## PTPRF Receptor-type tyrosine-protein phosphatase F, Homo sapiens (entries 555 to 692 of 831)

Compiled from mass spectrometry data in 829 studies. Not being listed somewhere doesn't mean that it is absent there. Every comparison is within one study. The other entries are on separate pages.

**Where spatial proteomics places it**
plasma membrane — U2OS cells, Flp-In 293 cells, HEK293 cells, SGBS adipocytes, SGBS preadipocytes, THP-1 cells, iNeurons, CFBE41o- cells, A549 cells

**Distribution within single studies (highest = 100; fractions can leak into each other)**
esophagus cancer cell lines 100, pleura cancer cell lines 98, urinary tract cancer cells 73, prostate cancer cell lines 70, down to haematopoietic and lymphoid cancer cell lines 14
HBMEC/ciB cells plasma membrane 100, HBMEC/ciB cells crude membranes 59, hCMEC/D3 cells plasma membrane 43, hCMEC/D3 cells crude membranes 29
HCC1187 cells 100, HCC70 cells 88, HCC1569 cells 58, MCF7 cells 51, down to BT-549 cells 36
HCC2157 cells 100, MDA-MB-453 cells 90, MDA-MB-468 cells 69, HCC1937 cells 66, down to SUM185PE cells 56
embryoid bodies 100, foreskin fibroblasts 52, embryonic stem cells 46
REH cells cell surface 100, SUP-B15 cells cell surface 29, RS4;11 cells cell surface 10, EBV B lymphoblastoid cells cell surface 1, down to SEM cells cell surface 1
PEER cells 100, CCRF-HSB-2 cells 83, BE-13 cells 78, HAL-01 cells 75, down to SEM cells 13
COR-L24 cells 100, KYSE-270 cells 39, SU.86.86 cells 18, TT cells 9
induced pluripotent stem cells 100, HUVEC 43, iPSC-derived endothelial cells 20
fractions of trophectoderm stem cells: extracellular vesicles 100
HEK293T cells 100, CAL-33 cells 94, SK-N-AS cells 58, Jurkat cells 20
white adipose tissue 100, adipocytes 66, stromal vascular fraction 41
Huh7 cells 100, HepG2 cells 77, Hep3B cells 70, SNU-182 cells 55, down to HLF cells 25
MCF7 cells 100, NCI-H2030 cells 57, BLM cells 55, A431 cells 55, down to K562 cells 10
MIA PaCa-2 cells 100, Panc 10.05 cells 89, HPAC cells 67, AsPC-1 cells 20, down to PANC-1 cells 9
Huh7 cells 100, HepG2 cells 77, Hep3B cells 70, HuH-1 cells 55, down to PH5CH-LTm cells 20
GIN31 cells membranes 100, GIN8 cells membranes 77, astrocytes membranes 45, GIN28 cells membranes 14
KURAMOCHI cells 100, CaOV3 cells 87, OVSAHO cells 74, ES-2 cells 67, down to IGROV1 cells 43
fractions of DiFi cells: extracellular vesicles 100, heavy extracellular vesicles 27
fractions of HEK293T cells: REEP5-positive ER membrane vesicles 100, microsomes 55, whole 34
fractions of HEK293T cells: SEC61b-positive ER membrane vesicles 100, microsomes 58, whole 43
fractions of MDA-MB-231 cells: blebbisomes 100, motile vesicles 74, small extracellular vesicles 73, large extracellular vesicles 42

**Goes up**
long-term zinc treatment vs untreated [human 22Rv1 prostate cancer cells]: 7.3x (n=3)
3D culture vs 2D adherent culture, control shGFP cells [human A673 Ewing sarcoma cells]: 1.4x (n=3)
3D culture vs 2D culture [human C3A hepatocellular carcinoma cells]: 2.5x (n=3)
development group (neonates and infants) vs children and adults [brain microvessels isolated from post-mortem human cortex]: 3.8x (n=10)
day 43 vs day 0 of differentiation [human cerebral organoids derived from stem cells]: 1.4x (n=4)
day 70 vs day 0 of differentiation [human cerebral organoids derived from stem cells]: 1.5x (n=4)
day 120 vs day 0 of differentiation [human cerebral organoids derived from stem cells]: 1.5x (n=4)
differentiated cells vs stem cells [differentiated epithelial cells of human colon organoids grown in vitro vs stem cells of human colon organoids grown in vitro]: 1.7x (n=3)
microsatellite stable colorectal cancer vs healthy colon [newly synthesized secreted proteins in culture medium of patient-derived colon organoids]: 6x (n=3)
1% O2 vs 20% O2 for 7 days [primary human coronary artery endothelial cells cultured for 7 days]: 1.7x (n=5)
cortical organoids (IDMA medium) vs undifferentiated iPSCs [10-week cortical organoids differentiated from human induced pluripotent stem cells vs human induced pluripotent stem cells (UCLiOO017-A-1 line)]: 1.5x (n=3)
14 days of differentiation (PBS) vs undifferentiated [human neural stem cells differentiated in culture for 14 days vs human neural stem cells in culture]: 2x (n=3)
3D bioreactor vs 2D plate culture, exomeres [conditioned medium of human DiFi colorectal cancer cells]: 3.2x (n=3)
3D bioreactor vs 2D plate culture, supermeres [conditioned medium of human DiFi colorectal cancer cells]: 2.6x (n=3)
embryoid body differentiation vs undifferentiated stem cells [embryoid bodies differentiated from human HS980 embryonic stem cells vs human HS980 embryonic stem cells]: 2.1x (n=3)
gefitinib-resistant HCC827/GR vs parental HCC827 [human HCC827 lung adenocarcinoma cells]: 2.9x (n=3)
TGFB1 (10 ng/mL, 48 h) vs untreated [human HCCLM3 hepatocellular carcinoma cells]: 1.9x (n=3)
MRPS27 knockout vs wild type [human HEK293 cells]: 1.5x (n=4)
MRPS31 knockout vs wild type [human HEK293 cells]: 1.6x (n=4)
chronic heat stress 39 °C for 4 days vs 37 °C, wild type [human HEK293T cells]: 1.8x (n=3)
LYSET knockout vs wild type [lysosomes purified from human HEK293T cells]: 2.1x (n=3)
PNPLA3-I148M vs wild-type PNPLA3 [human Hep3B hepatoma cells with endogenous PNPLA3 (HiBiT-tagged)]: 1.3x (n=8)
serum-free substitute vs fetal bovine serum at seeding, 3 weeks culture [3D spheroids of primary human hepatocytes]: 1.7x (n=4)
venetoclax-azacitidine resistant subline vs parental [human HL-60 acute myeloid leukemia cells]: 1.7x (n=4)
NCGC-6782 (1 µM, 24 h) vs DMSO [human HT-1080 cells]: 1.9x (n=4)
PHD2 and GSTP1 double knockout vs control [human HT29 colorectal cancer cells]: 1.7x (n=3)
25 µM mitragynine (24 h) vs DMSO vehicle [human HT-29 colorectal adenocarcinoma cells]: 1.6x (n=5)
50 µM mitragynine (24 h) vs DMSO vehicle [human HT-29 colorectal adenocarcinoma cells]: 1.7x (n=5)
ADAM15 siRNA knockdown vs non-targeting control siRNA [serum-free conditioned medium of human HTB94 chondrosarcoma cells]: 2x (n=3)
10 mM FAC vs untreated [human Huh7 hepatoma cells]: 1.9x (n=4)
10 mM FAC with copper vs untreated [human Huh7 hepatoma cells]: 1.8x (n=4)
induced hepatocytes vs iPSCs, both control [induced hepatocytes differentiated from human iPSCs in culture vs human induced pluripotent stem cells]: 3.2x (n=5)
Ngn2-induced neurons (18 days) vs hiPSCs [human hiPSC-derived Ngn2-induced neurons vs human hiPSCs]: 2.4x (n=2)
day 6 vs day 0 of neuronal differentiation [H9 human embryonic stem cells differentiating into induced neurons by NGN2 induction]: 1.7x (n=2)
day 8 vs day 0 of neuronal differentiation [H9 human embryonic stem cells differentiating into induced neurons by NGN2 induction]: 1.4x (n=2)
day 10 vs day 0 of neuronal differentiation [H9 human embryonic stem cells differentiating into induced neurons by NGN2 induction]: 1.7x (n=2)
day 12 vs day 0 of neuronal differentiation [H9 human embryonic stem cells differentiating into induced neurons by NGN2 induction]: 1.8x (n=2)
iPSC 201B7 vs parental dermal fibroblasts [human induced pluripotent stem cells 201B7 vs human dermal fibroblasts HDF1388 in culture]: 1.6x (n=3)
pro-fibrotic conditions (no bFGF, higher seeding density) vs control (bFGF) [decellularized extracellular matrix deposited by iPSC-derived cardiac fibroblasts]: 2.6x (n=3)
day 17 of differentiation vs day 0 [human induced pluripotent stem cells differentiated into keratinocytes in culture]: 2.7x (n=5)
day 7 of neuronal differentiation vs undifferentiated iPSCs [human KOLF2.1J iPSCs differentiated into neurons in culture]: 4x (n=5)
day 10 of neuronal differentiation vs undifferentiated iPSCs [human KOLF2.1J iPSCs differentiated into neurons in culture]: 4.1x (n=5)
day 14 of neuronal differentiation vs undifferentiated iPSCs [human KOLF2.1J iPSCs differentiated into neurons in culture]: 4.6x (n=5)
day 21 of neuronal differentiation vs undifferentiated iPSCs [human KOLF2.1J iPSCs differentiated into neurons in culture]: 5.6x (n=5)
day 28 of neuronal differentiation vs undifferentiated iPSCs [human KOLF2.1J iPSCs differentiated into neurons in culture]: 5.6x (n=5)
day 5 vs day 3 of doxycycline-induced NGN3 differentiation [human NGN3-inducible iPSC-derived neurons (NGN3m line) differentiated in culture]: 2.5x (n=3)
day 9 of differentiation vs day 0 iPSCs [human Ff-I01 iPSCs differentiated into hepatocyte-like cells in 2D culture]: 1.5x (n=3)
day 11 of differentiation vs day 0 iPSCs [human Ff-I01 iPSCs differentiated into hepatocyte-like cells in 2D culture]: 3.7x (n=3)
day 13 of differentiation vs day 0 iPSCs [human Ff-I01 iPSCs differentiated into hepatocyte-like cells in 2D culture]: 7.2x (n=3)
day 17 of differentiation vs day 0 iPSCs [human Ff-I01 iPSCs differentiated into hepatocyte-like cells in 2D culture]: 7.5x (n=2)
day 21 of differentiation vs day 0 iPSCs [human Ff-I01 iPSCs differentiated into hepatocyte-like cells in 2D culture]: 3.8x (n=3)
basal-out suspension culture vs Matrigel culture, both in differentiation medium for 6 days [human jejunal enteroids derived from adult stem cells]: 5.1x (n=4)
apical-out suspension culture vs Matrigel culture, both in differentiation medium for 6 days [human jejunal enteroids derived from adult stem cells]: 11x (n=4)
chronic BRAF-inhibitor resistant vs parental, both DMSO-treated [human K029A melanoma cells]: 6.9x (n=3)
MYLIP knockdown vs non-targeting control [lysosomes isolated by Lyso-IP from human K562 CRISPRi cells (total lysosomal extract)]: 1.6x (n=3)
ATP6V1E1 knockdown vs non-targeting control [lysosomes isolated by Lyso-IP from human K562 CRISPRi cells (total lysosomal extract)]: 1.4x (n=3)
imatinib-resistant ImR vs parental K562, both drug-free [human K562 chronic myeloid leukemia cells and their imatinib-resistant derivative ImR]: 1.4x (n=4)
hepatocellular carcinoma tumor vs adjacent non-tumor tissue [liver tissue from patients with hepatocellular carcinoma]: 1.9x (n=124)
day 15 of differentiation vs day 0, wild type [human LUHMES cells differentiated towards neurons in culture]: 2.9x (n=3)
squamous cell carcinoma vs adenocarcinoma [early-stage non-small cell lung cancer tumours]: 1.4x (n=32)
co-culture with neural progenitor cells vs spheroids alone [human MCF-7 breast cancer cells FACS-sorted from 3D spheroids]: 1.4x (n=4)
STARD7 shRNA knockdown vs control shRNA [human MCF7 breast cancer cells]: 1.7x (n=3)
PLXNB2 siRNA knockdown vs control siRNA, both as clusters [human MDA-MB-231 breast cancer cells]: 1.9x (n=3)
palbociclib (7 days) vs DMSO, in serum-containing medium [human MDA-MB-231 breast cancer cells]: 1.8x (n=2)
palbociclib (7 days) vs DMSO, serum-free medium for the last 24 h [human MDA-MB-231 breast cancer cells]: 1.3x (n=3)
day 21 neural stem cells vs day 0 iPSCs [3D neural stem cell spheroids derived from human SBAD2 iPSCs by neural induction vs human SBAD2 induced pluripotent stem cells]: 5.5x (n=5)
5 uM brequinar (24 h) vs DMSO [human PaTu-8902 pancreatic cancer cells]: 1.4x (n=3)
5 uM brequinar (24 h) vs DMSO [human PaTu-8988T pancreatic cancer cells]: 1.4x (n=3)
day 3 vs day 0 of neuronal induction, 2D culture [human ReNcell neural stem cells differentiated into neurons]: 2.4x (n=2)
day 8 vs day 0 of neuronal induction, 2D culture [human ReNcell neural stem cells differentiated into neurons]: 2.3x (n=2)
day 3 vs day 0 of neuronal induction, 3D culture [human ReNcell neural stem cells differentiated into neurons]: 2.2x (n=2)
day 8 vs day 0 of neuronal induction, 3D culture [human ReNcell neural stem cells differentiated into neurons]: 1.8x (n=2)
10 µM TBBPA vs DMSO (4 days) [in vitro differentiated human SGBS adipocytes]: 2x (n=4)
10 µM TCBPA vs DMSO (4 days) [in vitro differentiated human SGBS adipocytes]: 1.8x (n=4)
10 µM TCBPA vs DMSO (8 days) [in vitro differentiated human SGBS adipocytes]: 2.3x (n=4)
differentiated vs undifferentiated, wild type [human SH-SY5Y neuroblastoma cells]: quantified only in Diff WT (n=3)
3D culture vs 2D culture [human SK-HEP-1 hepatocellular carcinoma cells]: 2.6x (n=4)
8 days vs 0 min of differentiation [human pluripotent stem cells differentiating into cerebral organoids]: 1.6x (n=4)
DOT1L inhibitor plus EZH2 inhibitor vs DMSO [human SU-DHL-6 diffuse large B cell lymphoma cells]: 1.5x (n=4)
hypoxia vs normoxia, both at pH 6.4 [human SW1222 colorectal cancer cells]: 2.1x (n=3)
acidic pH 6.4 vs pH 7.4, both in hypoxia [human SW1222 colorectal cancer cells]: 2.5x (n=3)
TNF plus cycloheximide (4 h) vs before treatment [culture supernatant of human THP-1 cells]: 13x (n=4)
TNF plus cycloheximide (24 h) vs before treatment [culture supernatant of human THP-1 cells]: 6.9x (n=4)
tRNALeu(TAA) transfection vs no tRNA, both with 100 nM camptothecin [human TOV-112D ovarian cancer cells treated with transfection reagent]: 1.5x (n=3)
chloroquine vs untreated [small extracellular vesicles from human triple-negative breast cancer cells]: 1.3x (n=3)
chloroquine vs untreated, both in MAP1LC3B knockout [small extracellular vesicles from human triple-negative breast cancer cells]: 1.5x (n=2)
2% DMSO vs N2B27 medium without DMSO [human naive pluripotent stem cells differentiated in 2D culture toward trophectoderm]: 3.3x
CPSF6 knockdown vs non-silencing control, both at 37 °C [human U-2 OS osteosarcoma cells]: 1.5x (n=4)
CPSF6 knockdown vs non-silencing control, both at 39 °C [human U-2 OS osteosarcoma cells]: 1.9x (n=4)
EL133 vs DMSO [human U2OS cells]: 1.5x (n=4)
Bardoxolone vs DMSO [human U2OS cells]: 1.7x (n=4)
reconditioning with whole blood vs decellularized [tissue-engineered human veins]: 1.7x (n=15)
TA shRNA knockdown vs no knockdown, both with doxycycline for 9 days [human WaGa Merkel cell carcinoma cells]: 1.8x (n=3)

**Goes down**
PeS-9 (4 µM, 48 h) vs DMSO vehicle [human 22Rv1 prostate cancer cells]: 2.3x (n=3)
dBET6-resistant vs parental [human A1847 ovarian cancer cells]: 2.9x (n=4)
thalidomide-degrader-resistant vs parental [human A1847 ovarian cancer cells]: 1.7x (n=4)
riboflavin-deficient vs 1 µM riboflavin medium, 96 h [human A375 melanoma cells]: 1.6x (n=5)
riboflavin-deficient vs 1 µM riboflavin medium, 144 h [human A375 melanoma cells]: 1.8x (n=5)
CR-1-31-B (10 nM, 36 h) vs DMSO [human A375 melanoma cells]: 3x (n=4)
PR8 wild-type influenza A virus infection vs mock [human A549 cells]: quantified only in mock (n=6)
PR8 virus with NS1 F103/M106 infection vs mock [human A549 cells]: quantified only in mock (n=6)
bleomycin (60 ug/mL, 72 h) vs DMSO control [human A549 lung adenocarcinoma cells]: 1.6x (n=5)
A. baumannii outer membrane vesicles (100 μg/ml, 3 h) vs PBS [human A549 lung epithelial cells]: 1.8x (n=5)
influenza A virus infection (18 h) vs mock [human A549 cells]: 3x (n=3)
SARS-CoV-2 infection (24 h) vs mock [human A549-ACE2 cells]: 3.6x (n=4)
SARS-CoV-2 infection (24 h) vs uninfected [human A549-ACE2 cells]: 1.8x (n=2)
about 31-33 weeks vs about 20 weeks of gestation [albumin-depleted amniotic fluid from pregnant women]: 1.5x (n=7)
term vs second trimester gestation [extracellular vesicles isolated from human amniotic fluid]: 1.7x (n=6)
osteogenic induction for 14 days vs growth medium (day 0), mock control cells [human ASC/TERT1 adipose-derived mesenchymal stem cells carrying an empty vector]: 2x (n=3)
activated platelet-rich plasma vs platelet-poor plasma [blood plasma fractions of elderly patients after depletion of abundant proteins]: 1.6x (n=32)
SARS-CoV-2 infection vs mock, both vehicle-treated [primary normal human bronchial epithelial cells (NHBE) grown in culture]: 2.3x (n=6)
RS-35d (20 µM, 24 h) vs DMSO vehicle [human BxPC-3 pancreatic ductal adenocarcinoma cells]: 3.4x (n=3)
TNFa-mix vs untreated [human Caco-2 cells]: 2.7x (n=6)
SARS-CoV-2 infection (24 h) vs mock [human Calu-3 cells]: 1.7x (n=3)
doxycycline-induced EWSR1-FLI1 knockdown vs untreated [human CHLA-10 Ewing sarcoma cells with doxycycline-inducible EWSR1-FLI1 shRNA]: 2.1x (n=3)